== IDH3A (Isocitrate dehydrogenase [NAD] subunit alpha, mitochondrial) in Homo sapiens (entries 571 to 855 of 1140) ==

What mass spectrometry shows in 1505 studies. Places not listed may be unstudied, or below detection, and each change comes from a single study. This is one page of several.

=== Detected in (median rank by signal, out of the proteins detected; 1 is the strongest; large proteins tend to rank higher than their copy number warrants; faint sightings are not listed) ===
1BR3-hTERT cells; no. 1400 of 7400 (1 study)
midbrain organoids; no. 1100 of 4400 (2 studies, 1100 to 1200)
platelets; no. 1000 of 3500 (5 studies, 520 to 1700)
RPE1 cells; no. 930 of 3000 (5 studies, 820 to 1300)
OMM2.5 cells; no. 980 of 3400 (1 study)
SK-N-SH cells (Homo sapiens with Japanese encephalitis virus); no. 960 of 3200 (1 study)
hepatic stellate cells; no. 1400 of 6400 (1 study)
NCI-H838 cells; no. 950 of 3100 (1 study)
gingival crevicular fluid (Homo sapiens with microbial community); no. 840 of 2500 (1 study)
SCC-25 cells; no. 970 of 3300 (1 study)
OVSAHO cells; no. 1200 of 5000 (1 study)
prostate; no. 860 of 2500 (4 studies, 350 to 2000)
N/TERT keratinocytes; no. 1200 of 4700 (1 study)
mitral valve; no. 930 of 3000 (1 study)
Ewing sarcoma xenograft tumors (Homo sapiens with Mus musculus); no. 1300 of 5600 (1 study)
alveolar type 2 epithelial cells; no. 880 of 2600 (1 study)
A1847 cells; no. 1100 of 4400 (1 study)
A673 cells; no. 1300 of 5900 (2 studies, 780 to 1900)
HEK293T cells (Homo sapiens with Human immunodeficiency virus 2); no. 500 of 820 (1 study)
KBM-7 cells; no. 1500 of 7500 (1 study)
pancreatic stellate cells; no. 1100 of 4200 (1 study)
pancreatic duct-like organoids; no. 1300 of 5200 (2 studies, 1100 to 1400)
OCI-AML3 cells; no. 1200 of 4300 (3 studies, 890 to 1300)
primary hepatocytes; no. 1300 of 5400 (2 studies, 1100 to 1400)
MKL-1 cells (Homo sapiens with Merkel cell polyomavirus); no. 1100 of 3900 (1 study)
HUVEC-CS cells; no. 1400 of 5900 (1 study)
monocyte-derived dendritic cells; no. 810 of 2100 (1 study)
NCM460 cells; no. 650 of 1300 (1 study)
RERF-LC-KJ cells; no. 1000 of 3300 (1 study)
skin-derived mast cells; no. 1100 of 4100 (1 study)
carotid artery; no. 820 of 2200 (1 study)
CD8+ T cell clones; no. 950 of 2800 (1 study)
pancreatic tumor epithelium; no. 1000 of 3200 (1 study)
breast; no. 1400 of 5900 (3 studies, 940 to 1400)
limbal epithelial stem cells; no. 1100 of 4100 (1 study)
H226 cells; no. 1000 of 3100 (1 study)
liver; no. 1200 of 4700 (21 studies, middle half 1100 to 1500)
T47D cells; no. 1200 of 4300 (8 studies, middle half 830 to 1400)
LOUCY cells; no. 1100 of 3600 (1 study)
teratoma; no. 1100 of 3400 (1 study)
PEER cells; no. 1100 of 3400 (1 study)
blood outgrowth endothelial cells; no. 1600 of 8300 (1 study)
Hs 766T cells; no. 890 of 2400 (2 studies, 840 to 930)
JHOC-5 cells; no. 1500 of 6900 (2 studies)
SH-SY5Y cells; no. 1500 of 7100 (15 studies, middle half 1100 to 1800)
PL45 cells; no. 910 of 2500 (1 study)
double-positive cells; no. 1400 of 5800 (1 study)
bone marrow stromal cells; no. 970 of 2800 (2 studies, 820 to 1100)
NT2 cells; no. 1400 of 6100 (2 studies, 1300 to 1600)
embryonic stem cells; no. 1500 of 7100 (6 studies, 1100 to 3600)
retinal pigment epithelium; no. 1600 of 7100 (1 study)
foreskin fibroblasts; no. 1000 of 3000 (3 studies, 820 to 1400)
ABC-1 cells; no. 1100 of 3300 (1 study)
Kasumi-1 cells; no. 1200 of 4500 (3 studies, 710 to 1700)
MKN cells; no. 880 of 2200 (1 study)
OE33 cells; no. 1300 of 4600 (2 studies, 720 to 1800)
SKOV3-IP1 cells; no. 1500 of 6300 (1 study)
SW480 and SW620 cells; no. 1100 of 3700 (1 study)
aortic valve; no. 1200 of 3800 (1 study)
WM-266-4 cells; no. 930 of 2500 (1 study)
PANC-1 and stellate cell co-culture; no. 880 of 2200 (1 study)
triple-negative breast cancer cells; no. 890 of 2300 (1 study)
RT-112 cells; no. 950 of 2600 (2 studies, 570 to 1300)
HK-2 cells (Homo sapiens with Severe acute respiratory syndrome coronavirus 2); no. 1200 of 4300 (1 study)
A375R cells; no. 1400 of 5600 (1 study)
KGN cells; no. 1200 of 4100 (3 studies, 1100 to 1200)
dermis; no. 950 of 2500 (2 studies, 750 to 1200)
HPAF-II cells; no. 1200 of 3800 (2 studies, 860 to 1500)
ovarian carcinoma; no. 1300 of 4400 (1 study)
HMEC-1 cells; no. 1100 of 3300 (1 study)
hepatocyte-like cells; no. 1100 of 3300 (1 study)
dental pulp stem cells; no. 1300 of 4400 (1 study)
BEAS-2B cells; no. 1400 of 5100 (2 studies, 1100 to 1700)
skeletal muscle myotubes; no. 1100 of 3400 (2 studies, 780 to 1500)
macrophages; no. 1200 of 3600 (2 studies, 1100 to 1200)
telencephalic organoids; no. 1500 of 5900 (1 study)
MDA-MB-436 cells; no. 790 of 1600 (1 study)
cerebral organoids; no. 1500 of 6100 (7 studies, 640 to 1900)
skull; no. 1300 of 4200 (2 studies, 1200 to 1300)
articular chondrocytes; no. 1700 of 7200 (1 study)
iPSC-derived endothelial cells; no. 1600 of 6700 (1 study)
trigeminal ganglion; no. 940 of 2300 (1 study)
meningioma; no. 910 of 2100 (1 study)
amniotic fluid cells; no. 1000 of 2700 (1 study)
epiretinal membrane; no. 670 of 1200 (1 study)
vertebra; no. 1500 of 5700 (1 study)
fibroblastic foci; no. 1000 of 2700 (1 study)
bronchoalveolar lavage fluid; no. 1400 of 4600 (1 study)
hepatocytes; no. 1200 of 3500 (7 studies, 750 to 1500)
esophageal epithelium; no. 1000 of 2500 (1 study)
vertebra bone marrow; no. 1500 of 5400 (1 study)
hepatic progenitor cells; no. 1200 of 3400 (1 study)
coronary artery endothelial cells; no. 1300 of 3900 (4 studies, 600 to 1800)
SK-MEL-239 cells; no. 1400 of 4700 (1 study)
Capan-2 cells; no. 1000 of 2400 (3 studies, 700 to 1200)
SCC13 cells; no. 1300 of 4400 (1 study)
MUTZ-3 cells; no. 1300 of 4200 (1 study)
AsPC-1 cells; no. 1300 of 4000 (3 studies, 1100 to 1600)
anus; no. 1000 of 2600 (1 study)
pelvis; no. 1500 of 5400 (1 study)
SW48 cells; no. 1200 of 3400 (1 study)
2102Ep cells; no. 1200 of 3200 (1 study)
prostate tumor xenograft; no. 800 of 1500 (1 study)
lung; no. 1200 of 3400 (9 studies, middle half 980 to 1300)
low-density neutrophils; no. 1200 of 3200 (1 study)
HFF-1 cells; no. 1400 of 4700 (4 studies, 1200 to 2100)
VL-17A cells; no. 1600 of 6100 (1 study)
MO3.13 cells; no. 1100 of 2600 (2 studies, 960 to 1200)
neural progenitor cells; no. 1700 of 6500 (4 studies, 870 to 3500)
skin; no. 1200 of 3400 (11 studies, middle half 990 to 1400)
ECRF24 cells; no. 1200 of 3300 (1 study)
KM12L4a cells; no. 1600 of 5600 (1 study)
AC16 cells (Homo sapiens with Severe acute respiratory syndrome coronavirus 2); no. 1400 of 4400 (1 study)
fibroblasts (Homo sapiens with Murine respirovirus); no. 1800 of 7300 (1 study)
mature scar; no. 800 of 1400 (1 study)
HSB-2 cells; no. 1200 of 3300 (1 study)
CFPAC-1 cells; no. 1000 of 2200 (2 studies, 980 to 1000)
SUIT-2 cells; no. 1000 of 2300 (2 studies, 810 to 1200)
intracellular in epithelial cells (Pseudomonas aeruginosa with Homo sapiens); no. 1400 of 4200 (1 study)
BeWo b30 cells; no. 1400 of 4000 (1 study)
hepatocyte spheroids; no. 1200 of 3200 (3 studies, 880 to 1300)
HFFF-TERT fibroblasts (Homo sapiens with Vaccinia virus); no. 1800 of 6900 (2 studies, 1300 to 2300)
cardiac fibroblasts; no. 1200 of 3200 (2 studies, 1200 to 1300)
stratum corneum; no. 1300 of 3500 (1 study)
HPDE cells; no. 1100 of 2500 (1 study)
air-liquid interface bronchial epithelial cultures (Homo sapiens with Rhinovirus C); no. 950 of 1900 (1 study)
HGEK-16 gingival keratinocytes (Homo sapiens with Aggregatibacter actinomycetemcomitans); no. 1300 of 3300 (1 study)
HGEK-16 gingival keratinocytes (Homo sapiens with Aggregatibacter aphrophilus); no. 1300 of 3300 (1 study)
pancreatic ductal adenocarcinoma cells; no. 830 of 1400 (1 study)
HFFF-TERT fibroblasts; no. 1800 of 6900 (2 studies, 1300 to 2300)
pleura; no. 1600 of 5500 (1 study)
MDA-MB-231-LM2 cells; no. 1600 of 5600 (1 study)
ES-2 cells; no. 1500 of 4800 (1 study)
pancreatic cancer cell lines; no. 1300 of 3500 (1 study)
92-1 cells; no. 1200 of 2900 (1 study)
HGEK-16 gingival keratinocytes (Homo sapiens with Aggregatibacter aphrophilus with Aggregatibacter actinomycetemcomitans); no. 1300 of 3300 (1 study)
stem cell-derived cerebral organoids; no. 1700 of 5600 (1 study)
WPMY-1 cells; no. 1200 of 3100 (1 study)
OKF6/TERT1 cells; no. 1400 of 4100 (1 study)
tubulointerstitium; no. 800 of 1300 (1 study)
lung alveoli; no. 920 of 1700 (1 study)
Caki-1 cells; no. 1200 of 2800 (2 studies, 1100 to 1200)
prostate tumor orthograft (Homo sapiens with Mus musculus); no. 1200 of 3000 (1 study)
SaOS-2 cells; no. 1900 of 7000 (1 study)
epithelium overlying fibroblastic foci; no. 1100 of 2500 (1 study)
LNCaP AI cells; no. 1900 of 6700 (1 study)
JJN-3 cells; no. 2100 of 8400 (1 study)
SGBS preadipocytes; no. 1200 of 2600 (1 study)
OVCAR-8 cells; no. 1800 of 6300 (2 studies)
UM-UC-3 cells; no. 1500 of 4100 (2 studies, 1400 to 1600)
ERα-CALUX cells; no. 1600 of 4700 (1 study)
pluripotent stem cell-derived neurons; no. 1500 of 4100 (1 study)
pelvis bone marrow; no. 1700 of 5500 (1 study)
esophagus; no. 1300 of 3400 (5 studies, 730 to 1600)
MCF7-TR cells; no. 1300 of 3100 (1 study)
KURAMOCHI cells; no. 1600 of 5100 (1 study)
gingiva; no. 870 of 1400 (1 study)
cytotrophoblast progenitor cells; no. 1200 of 2900 (1 study)
placenta barrier model; no. 1900 of 7000 (1 study)
NUGC cells; no. 1100 of 2200 (1 study)
amnion; no. 1100 of 2100 (1 study)
adipose-derived stem cells; no. 1300 of 3100 (1 study)
CHP-212 cells; no. 1000 of 1900 (1 study)
lentoid bodies; no. 2200 of 8700 (1 study)
NUGC-4 cells; no. 1100 of 2300 (1 study)
meibomian gland carcinoma cells; no. 1400 of 3800 (1 study)
blood platelets; no. 1000 of 1900 (3 studies, 920 to 1100)
coronary artery smooth muscle cells; no. 1400 of 3600 (2 studies, 1300 to 1500)
femoral artery; no. 1400 of 3600 (1 study)
induced pluripotent stem cells; no. 2000 of 7300 (16 studies, middle half 1500 to 2200)
ChiPS4 cells; no. 1500 of 3900 (1 study)
HGEK-16 gingival keratinocytes; no. 1300 of 3100 (1 study)
A-498 cells; no. 1700 of 5300 (2 studies, 1700 to 1800)
H1688 cells; no. 1100 of 2200 (1 study)
skull bone marrow; no. 1600 of 4300 (1 study)
lung microvascular endothelial cells; no. 1600 of 4600 (1 study)
infrarenal aorta; no. 1200 of 2300 (1 study)
HPAC cells; no. 1200 of 2400 (3 studies, 850 to 1600)
HFE cells; no. 1000 of 1700 (1 study)
Tig120 fibroblasts; no. 1500 of 3500 (1 study)
RPTEC/TERT1 cells; no. 1400 of 3300 (2 studies, 1300 to 1600)
sonicate fluid; no. 1300 of 2700 (1 study)
metastatic pancreatic ductal adenocarcinoma tumor; no. 2100 of 7000 (1 study)
brain organoids (Homo sapiens with Oropouche virus); no. 1800 of 5200 (1 study)
neuroblastoma cells; no. 1200 of 2300 (2 studies, 340 to 2100)
hematopoietic stem cells; no. 1500 of 3500 (1 study)
ARPE-19 cells; no. 2000 of 6600 (2 studies, 2000 to 2100)
IGROV1 cells; no. 1800 of 5200 (1 study)
myotubes; no. 1300 of 2500 (3 studies, 780 to 1400)
KCNR cells; no. 2400 of 8700 (1 study)
thrombus; no. 1200 of 2300 (1 study)
cortical neurons; no. 1200 of 2200 (1 study)
ACHN cells; no. 1500 of 3400 (1 study)
lung airway cells; no. 990 of 1500 (1 study)
iPSC-derived astrocytes (Homo sapiens with JC polyomavirus); no. 2300 of 7600 (1 study)
urothelial cells; no. 2300 of 7500 (1 study)
intrahepatic cholangiocarcinoma cell lines; no. 1400 of 2700 (1 study)
gastric tumor stroma; no. 1000 of 1500 (1 study)
ALL-SIL cells; no. 1500 of 3300 (1 study)
cultured breast cell line; no. 2200 of 6900 (1 study)
HD-MB03 cells; no. 1800 of 4300 (2 studies, 1700 to 1900)
urothelial cells (Homo sapiens with BK polyomavirus); no. 2300 of 7500 (1 study)
HCCLM3 cells; no. 2100 of 5800 (1 study)
embryoid bodies; no. 2300 of 7200 (1 study)
H9 embryonic stem cells; no. 1800 of 4600 (1 study)
thyroid; no. 1200 of 1900 (3 studies, 490 to 1200)
HCC827 cells; no. 1800 of 4500 (2 studies, 590 to 3100)
HFFF-TERT fibroblasts (Homo sapiens with human cytomegalovirus); no. 2100 of 5800 (1 study)
RCC4 cells; no. 2200 of 6300 (1 study)
podocytes; no. 1400 of 2700 (2 studies, 1300 to 1500)
MRC-5 cells; no. 2100 of 5900 (1 study)
iPSC-derived podocytes; no. 1600 of 3400 (1 study)
B-ALL cells; no. 1200 of 1800 (1 study)
MRC-5 cells (Homo sapiens with Simian adenovirus Y25 with Severe acute respiratory syndrome coronavirus 2); no. 2100 of 5900 (1 study)
olfactory mucosa; no. 1600 of 3300 (1 study)
NIH:OVCAR-3 cells; no. 2000 of 4900 (1 study)
Caki-2 cells; no. 1600 of 3300 (1 study)
decidua; no. 1200 of 1900 (1 study)
lymph node; no. 1300 of 2000 (1 study)
HFF-1 cells (Homo sapiens with Monkeypox virus); no. 1600 of 3000 (1 study)
intermediate monocytes; no. 1800 of 4100 (1 study)
IMR-32 cells; no. 1600 of 3200 (1 study)
Huh-7 Lunet cells; no. 1500 of 2700 (1 study)
iPSC-derived cortical neurons; no. 2200 of 5500 (2 studies, 1800 to 2500)
HFE145 cells; no. 1400 of 2400 (1 study)
786-O cells; no. 1400 of 2200 (1 study)
epidermis of skin equivalent; no. 1800 of 3700 (1 study)
HCA2 fibroblasts; no. 1300 of 2000 (1 study)
bone marrow stromal stem cells; no. 1800 of 3700 (1 study)
RD cells (Homo sapiens with Enterovirus A71); no. 1500 of 2600 (1 study)
HFF cells infected with parasites (Toxoplasma gondii with Homo sapiens); no. 1900 of 4000 (1 study)
myoblasts (Homo sapiens with Zika virus); no. 1700 of 3300 (1 study)
myoblasts; no. 1800 of 3400 (1 study)
iPSC-derived cardioids; no. 2100 of 4600 (1 study)
renal proximal tubular epithelial cells (Homo sapiens with BK polyomavirus); no. 2700 of 7500 (1 study)
kidney organoids; no. 1900 of 3800 (2 studies, 1800 to 2000)
renal proximal tubular epithelial cells; no. 2700 of 7500 (1 study)
neutrophils; no. 1900 of 3800 (2 studies, 1600 to 2200)
carotid atherosclerotic plaque; no. 1700 of 3000 (2 studies, 1000 to 2400)
D283 Med cells; no. 3000 of 9600 (1 study)
melanoma tumor; no. 1600 of 2700 (1 study)
circulating osteoprogenitor cells; no. 1700 of 2900 (1 study)
sputum; no. 1600 of 2600 (1 study)
NBL-S cells; no. 2000 of 3900 (1 study)
MAST109 cells; no. 3000 of 8700 (1 study)
Patu-T cells; no. 1700 of 2800 (1 study)
frontal lobe; no. 1800 of 2900 (1 study)
iPSC-derived cardiomyocyte differentiation culture; no. 2200 of 4400 (1 study)
mammary xenograft tumor (Homo sapiens with Mus musculus); no. 3100 of 8100 (1 study)
SW1710 cells; no. 1700 of 2500 (1 study)
Mast97 cells; no. 3300 of 8700 (1 study)
hESC-derived organoids; no. 3000 of 7200 (1 study)
SU-DIPGXIII cells; no. 1800 of 2600 (1 study)
H1792 cells; no. 1900 of 2900 (1 study)
iPS cells; no. 2400 of 4300 (3 studies, 2100 to 2400)
brainstem organoids; no. 2000 of 3000 (1 study)
3D bone model; no. 2100 of 3300 (1 study)
blood neutrophils; no. 2300 of 3800 (5 studies, 1600 to 3200)
blood; no. 2200 of 3400 (1 study)
NLF cells; no. 2300 of 3600 (1 study)
endometrium; no. 2400 of 4000 (1 study)
neural stem cells; no. 3600 of 8400 (2 studies, 1800 to 5300)
LM2 cells; no. 3900 of 7400 (1 study)
MEL202 R625G-DEG cells; no. 4100 of 7900 (1 study)
iPSC-derived midbrain progenitor cells; no. 4300 of 6700 (1 study)
TIG-3 cells; no. 4300 of 6700 (1 study)

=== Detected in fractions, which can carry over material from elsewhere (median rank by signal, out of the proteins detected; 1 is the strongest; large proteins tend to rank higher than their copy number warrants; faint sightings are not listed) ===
substantia nigra, synaptosomes; no. 38 of 1100 (1 study)
HAP1 cells, mitochondria; no. 73 of 2700 (1 study)
HEK293 cells, mitochondria; no. 100 of 2900 (7 studies, 74 to 340)
K562 cells, mitochondria soluble fraction; no. 98 of 2200 (1 study)
HEK293T cells, mitochondria; no. 120 of 2800 (3 studies, 99 to 140)
cerebral cortex, synaptoneurosomes; no. 170 of 5400 (1 study)
HEK293T cells, gel filtration complex fractions; no. 100 of 1500 (1 study)
HCT116 cells, mitochondria; no. 83 of 1000 (1 study)
U2OS cells, mitochondrial membranes; no. 160 of 3600 (1 study)
K562 cells, mitochondria; no. 150 of 3100 (1 study)
brain white matter, myelin; no. 200 of 4600 (1 study)
fibroblasts, mitochondria; no. 160 of 2300 (1 study)
angular gyrus, sarkosyl-insoluble fraction; no. 300 of 7500 (1 study)
spinal cord, synaptoneurosomes; no. 260 of 5500 (1 study)
U2OS cells, mitochondria-enriched membranes; no. 250 of 3900 (1 study)
white matter, extracellular vesicles; no. 250 of 3500 (1 study)
HEK293F cells, microsomes; no. 280 of 3500 (1 study)
myeloma plasma cells, cell surface; no. 220 of 2000 (1 study)
MDA-MB-231 cells, membranes; no. 340 of 4300 (1 study)